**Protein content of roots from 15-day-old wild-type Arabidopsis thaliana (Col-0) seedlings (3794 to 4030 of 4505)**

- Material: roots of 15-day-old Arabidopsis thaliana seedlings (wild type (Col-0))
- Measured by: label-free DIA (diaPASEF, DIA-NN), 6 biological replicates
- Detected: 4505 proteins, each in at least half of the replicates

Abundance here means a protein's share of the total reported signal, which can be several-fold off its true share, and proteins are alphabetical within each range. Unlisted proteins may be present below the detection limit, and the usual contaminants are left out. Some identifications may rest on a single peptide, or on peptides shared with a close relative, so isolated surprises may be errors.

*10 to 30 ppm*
gene	protein
AAE15	Long-chain-fatty-acid--[acyl-carrier-protein] ligase AEE15, chloroplastic
ABC1K1	Protein ACTIVITY OF BC1 COMPLEX KINASE 1, chloroplastic
ABC1K3	Protein ACTIVITY OF BC1 COMPLEX KINASE 3, chloroplastic
ABCB28	ABC transporter B family member 28
ABCG38	ABC transporter G family member 38
ACL5	Thermospermine synthase ACAULIS5
ACP4	Acyl carrier protein 4, chloroplastic
ACR3	ACT domain-containing protein ACR3
AGAL1	Alpha-galactosidase 1
AGD14	Probable ADP-ribosylation factor GTPase-activating protein AGD14
AGO2	Protein argonaute 2
AHA5	ATPase 5, plasma membrane-type
AHL14	AT-hook motif nuclear-localized protein 14
AHL20	AT-hook motif nuclear-localized protein 20
AHL3	AT-hook motif nuclear-localized protein 3
AMT1-2	Ammonium transporter 1 member 2
AMY3	Alpha-amylase 3, chloroplastic
APG	GDSL esterase/lipase APG
APT2	Adenine phosphoribosyltransferase 2
APUM1	Pumilio homolog 1
ASB2	Anthranilate synthase beta subunit 2, chloroplastic
ASIL1	Trihelix transcription factor ASIL1
At1g22430	Alcohol dehydrogenase-like 1
At1g23960	UPF0725 protein At1g23960
At1g27190	Probable inactive receptor kinase At1g27190
At1g34750	Probable protein phosphatase 2C 10
At1g53440	Probable LRR receptor-like serine/threonine-protein kinase At1g53440
At1g55090	Glutamine-dependent NAD(+) synthetase
At1g75140	Uncharacterized membrane protein At1g75140
At2g18630	UPF0496 protein At2g18630
At2g35920	DExH-box ATP-dependent RNA helicase DExH1
At2g39270	Probable adenylate kinase 6, chloroplastic
At2g45750	Probable methyltransferase PMT16
At3g07010	Probable pectate lyase 8
At3g11320/At5g05820/UUAT1	Probable sugar phosphate/phosphate translocator At3g11320
At3g16560	Probable protein phosphatase 2C 40
At3g20650	mRNA cap guanine-N(7) methyltransferase 1
At4g02530	Thylakoid lumenal 16.5 kDa protein, chloroplastic
At4g14100	Uncharacterized protein At4g14100
At4g28400	Probable protein phosphatase 2C 58
At5g03700	PAN domain-containing protein At5g03700
At5g15810	tRNA (guanine(26)-N(2))-dimethyltransferase 1
At5g46580	Pentatricopeptide repeat-containing protein At5g46580, chloroplastic
At5g55050	GDSL esterase/lipase At5g55050
At5g59540	1-aminocyclopropane-1-carboxylate oxidase homolog 12
At5g61530	Uncharacterized Rho GTPase-activating protein At5g61530
ATG7	Ubiquitin-like modifier-activating enzyme atg7
ATI1	ATG8-interacting protein 1
ATJ13	Chaperone protein dnaJ 13
ATPC1	ATP synthase gamma chain 1, chloroplastic
atpF	ATP synthase subunit b, chloroplastic
ATS1	Glycerol-3-phosphate acyltransferase, chloroplastic
BGAL12	Beta-galactosidase 12
BRIX1-2/BRIX1-1	Ribosome biogenesis protein BRX1 homolog 2
CAN2	Staphylococcal-like nuclease CAN2
CB5LP	Cytochrome B5-like protein
CCC1	Cation-chloride cotransporter 1
CEP3	KDEL-tailed cysteine endopeptidase CEP3
CHR11/CHR17	ISWI chromatin-remodeling complex ATPase CHR11
CID11	Polyadenylate-binding protein-interacting protein 11
CIPK8	CBL-interacting serine/threonine-protein kinase 8
CKL4	Casein kinase 1-like protein 4
COBL4	COBRA-like protein 4
CPK12	Calcium-dependent protein kinase 12
CPP1	Protein CHAPERONE-LIKE PROTEIN OF POR1, chloroplastic
CRK12	Putative cysteine-rich receptor-like protein kinase 12
CURT1A	Protein CURVATURE THYLAKOID 1A, chloroplastic
CWINV2	Beta-fructofuranosidase, insoluble isoenzyme CWINV2
CXE1	Probable carboxylesterase 1
CYB561C	Probable transmembrane ascorbate ferrireductase 3
CYP21-1	Peptidyl-prolyl cis-trans isomerase CYP21-1
CYP40	Peptidyl-prolyl cis-trans isomerase CYP40
CYP65	Peptidyl-prolyl cis-trans isomerase CYP65
CYP71A18	Cytochrome P450 71A18
CYP72A14	Cytochrome P450 72A14
CYP97A3	Protein LUTEIN DEFICIENT 5, chloroplastic
DAAT	D-amino-acid transaminase, chloroplastic
DDL	FHA domain-containing protein DDL
DHS	Deoxyhypusine synthase
EDD1	Glycine--tRNA ligase, chloroplastic/mitochondrial 2
EGC2	EG45-like domain containing protein 2
ELF5A-1	Eukaryotic translation initiation factor 5A-1
EML3	Protein EMSY-LIKE 3
ESP3	Pre-mRNA-splicing factor ATP-dependent RNA helicase DEAH1
FEN1	Flap endonuclease 1
FLA1	Fasciclin-like arabinogalactan protein 1
FLA7	Fasciclin-like arabinogalactan protein 7
FTRA2	Ferredoxin-thioredoxin reductase subunit A2, chloroplastic
FTSHI1	Probable inactive ATP-dependent zinc metalloprotease FTSHI 1, chloroplastic
GAPA1	Glyceraldehyde-3-phosphate dehydrogenase GAPA1, chloroplastic
GATA	Glutamyl-tRNA(Gln) amidotransferase subunit A, chloroplastic/mitochondrial
GATA24/GATA28	GATA transcription factor 24
GATC	Glutamyl-tRNA(Gln) amidotransferase subunit C, chloroplastic/mitochondrial
GAUT10	Probable galacturonosyltransferase 10
GC1	Golgin candidate 1
GGPPS1	Heterodimeric geranylgeranyl pyrophosphate synthase large subunit 1, chloroplastic
GIP1L	GBF-interacting protein 1-like
GTS1	WD repeat-containing protein GTS1
GWD3	Phosphoglucan, water dikinase, chloroplastic
HAL3A	Phosphopantothenoylcysteine decarboxylase
HDA18	Histone deacetylase 18
HDA5	Histone deacetylase 5
HDG8	Homeobox-leucine zipper protein HDG8
HEME1	Uroporphyrinogen decarboxylase 1, chloroplastic
HOP3	Hsp70-Hsp90 organizing protein 3
HOS1	E3 ubiquitin-protein ligase HOS1
INVE	Alkaline/neutral invertase E, chloroplastic
IPSP	Metal-independent phosphoserine phosphatase
IRX12	Laccase-4
ISPD	2-C-methyl-D-erythritol 4-phosphate cytidylyltransferase, chloroplastic
KAT3	Potassium channel KAT3
KCS20	3-ketoacyl-CoA synthase 20
KIN12D	Kinesin-like protein KIN-12D
KIN14A	Kinesin-like protein KIN-14A
KOR2	Endoglucanase 7
LAC1	Laccase-1
LAC5	Laccase-5
LAP3	Leucine aminopeptidase 3, chloroplastic
LARP1C	La-related protein 1C
LCV2	Protein LIKE COV 2
LESV	Protein LIKE EARLY STARVATION, chloroplastic
LGALDH	L-galactose dehydrogenase
LHCB4.1	Chlorophyll a-b binding protein CP29.1, chloroplastic
LPAT1	1-acyl-sn-glycerol-3-phosphate acyltransferase LPAT1, chloroplastic
LSF1	Phosphoglucan phosphatase LSF1, chloroplastic
LSM8	Sm-like protein LSM8
MBD11	Methyl-CpG-binding domain-containing protein 11
MCCB	Methylcrotonoyl-CoA carboxylase beta chain, mitochondrial
MCM6	DNA replication licensing factor MCM6
MCM7	DNA replication licensing factor MCM7
MED16	Mediator of RNA polymerase II transcription subunit 16
MEE23	Monolignol oxidoreductase AtBBE-like 15
MEFG2	Elongation factor G-2, mitochondrial
MFDX2/MFDX1	Adrenodoxin-like protein 2, mitochondrial
MFL1	Protein MITOFERRINLIKE 1, chloroplastic
MLP165	MLP-like protein 165
MORF1	Multiple organellar RNA editing factor 1, mitochondrial
MORF3	Multiple organellar RNA editing factor 3, mitochondrial
MSRA1	Peptide methionine sulfoxide reductase A1
MTP11	Metal tolerance protein 11
NAPRT2	Nicotinate phosphoribosyltransferase 2
NAR1	Protein NAR1
NCER2	Neutral ceramidase 2
NIC3	Nicotinamidase 3
NOC4	Protein NUCLEOLAR COMPLEX ASSOCIATED 4
NRPA1	DNA-directed RNA polymerase I subunit 1
NTRC	NADPH-dependent thioredoxin reductase 3
NUDT2	Nudix hydrolase 2
NUP214	Nuclear pore complex protein NUP214
OM64	Outer envelope protein 64, mitochondrial
ORP3A	Oxysterol-binding protein-related protein 3A
OVA4	Tryptophan--tRNA ligase, chloroplastic/mitochondrial
OVA7	Serine--tRNA ligase, chloroplastic/mitochondrial
PAP13	Probable plastid-lipid-associated protein 13, chloroplastic
PAP4	Purple acid phosphatase 4
PAT13	Probable protein S-acyltransferase 13
PBL36	Serine/threonine-protein kinase PBL36
PCK2	Phosphoenolpyruvate carboxykinase (ATP) 2
PDL2	Pterin-4-alpha-carbinolamine dehydratase 2, mitochondrial
PDS	15-cis-phytoene desaturase, chloroplastic/chromoplastic
PER54	Peroxidase 54
petA	Cytochrome f
petB	Cytochrome b6
PGM	Phosphoglycerate mutase-like protein
PHT1-4	Inorganic phosphate transporter 1-4
PLR3	Probable pinoresinol-lariciresinol reductase 3
PNP1	Polyribonucleotide nucleotidyltransferase 1, chloroplastic
POT7	Potassium transporter 7
POX1	Proline dehydrogenase 1, mitochondrial
PRN2	Pirin-like protein 2
PRS2	Ribose-phosphate pyrophosphokinase 2, chloroplastic
PRXIIC	Peroxiredoxin-2C
PRXQ	Peroxiredoxin Q, chloroplastic
PSBQ1	Oxygen-evolving enhancer protein 3-1, chloroplastic
PSD	Exportin-T
PUMP5	Mitochondrial uncoupling protein 5
PUX11	Plant UBX domain-containing protein 11
RANBPM	Ran-binding protein M homolog
RBL18	Rhomboid-like protein 18
RBOHD	Respiratory burst oxidase homolog protein D
RDL3	Probable cysteine protease RDL3
RDM16	Protein RDM16
RFC2	Replication factor C subunit 2
RH40	DEAD-box ATP-dependent RNA helicase 40
RLP51	Receptor-like protein 51
RNR1	Ribonucleoside-diphosphate reductase large subunit
RPI1	Probable ribose-5-phosphate isomerase 1
RPL10	Large ribosomal subunit protein uL10c
RPL13AC	Large ribosomal subunit protein uL13x
RPL15	Large ribosomal subunit protein uL15c
RPL31B	Large ribosomal subunit protein eL31y
rpoA	DNA-directed RNA polymerase subunit alpha
RPS10	Small ribosomal subunit protein uS10c
rps12-A	Small ribosomal subunit protein uS12cz/uS12cy
rps15	Small ribosomal subunit protein uS15c
RPS17	Small ribosomal subunit protein uS17c
RRP44A	Exosome complex exonuclease RRP44 homolog A
SARD4	Protein SAR DEFICIENT 4
SBT4.13	Subtilisin-like protease SBT4.13
SCPL46	Serine carboxypeptidase-like 46
SDN3	Small RNA degrading nuclease 3
SF1	Splicing factor-like protein 1
SFC1	Mitochondrial succinate-fumarate transporter 1
SGR6	Protein SHOOT GRAVITROPISM 6
SGT1A	Protein SGT1 homolog A
SKIP16	F-box protein SKIP16
SLD1	Delta(8)-fatty-acid desaturase 1
STIC2	Nucleoid-associated protein At2g24020, chloroplastic
SUC2	Sucrose transport protein SUC2
SUC4	Sucrose transport protein SUC4
SUS4	Sucrose synthase 4
SYD	Chromatin structure-remodeling complex protein SYD
SYP43	Syntaxin-43
TCP22	Transcription factor TCP22
TENA_E	Bifunctional TENA-E protein
TH2	Bifunctional TH2 protein, mitochondrial
TIC55	Protein TIC 55, chloroplastic
TIP2-1	Aquaporin TIP2-1
TOPP3	Serine/threonine-protein phosphatase PP1 isozyme 3
TOR	Serine/threonine-protein kinase TOR
TOR1	Microtubule-associated protein TORTIFOLIA1
TPS1	Alpha,alpha-trehalose-phosphate synthase [UDP-forming] 1
TYRAAT1	Arogenate dehydrogenase 1, chloroplastic
UBC15	Ubiquitin-conjugating enzyme 15
UBP9	Ubiquitin carboxyl-terminal hydrolase 9
UGLYAH	(S)-ureidoglycine aminohydrolase
UGT86A2	UDP-glycosyltransferase 86A2
UKL4	Uridine kinase-like protein 4
URGT3	UDP-rhamnose/UDP-galactose transporter 3
VCR	Varicose-related protein
VPS24-1	Vacuolar protein sorting-associated protein 24 homolog 1
WIP1	WPP domain-interacting protein 1
XBAT35	Putative E3 ubiquitin-protein ligase XBAT35
XTH14	Xyloglucan endotransglucosylase/hydrolase protein 14
XTH7	Probable xyloglucan endotransglucosylase/hydrolase protein 7
XXT1	Xyloglucan 6-xylosyltransferase 1
YSL6	Probable metal-nicotianamine transporter YSL6